Staphylococcus aureus malR (Maltose operon transcriptional repressor)

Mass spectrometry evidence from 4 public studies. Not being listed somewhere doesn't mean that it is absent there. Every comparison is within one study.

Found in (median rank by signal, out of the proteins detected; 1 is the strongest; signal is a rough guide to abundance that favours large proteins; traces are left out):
  cultured cells	rank 850 of 1600 (2 studies, 750 to 950)

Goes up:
  Staphylococcus aureus USA300 Lac (JE2) cells; 6 µM L15 (5 h) vs DMSO: 1.6-fold (n=4)
  cells of Staphylococcus aureus USA300 LAC grown in TSB; 6 h vs 3 h of growth: 4.5-fold (n=4)
  cells of Staphylococcus aureus USA300 LAC grown in TSB; 16 h vs 3 h of growth: 8.2-fold (n=4)
  secreted proteins from Staphylococcus aureus USA300 LAC cultures grown in TSB; 16 h vs 3 h of growth: quantified only in 16 h (n=4)
  Staphylococcus aureus JE2 (MRSA) cultures grown on agar; growth in milk vs growth on bovine serum: 3-fold (n=5)

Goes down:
  Staphylococcus aureus USA300 LAC wild-type cells grown in TSB; 500 µM 2,2-dipyridyl (6 h) vs untreated: 1.7-fold (n=3)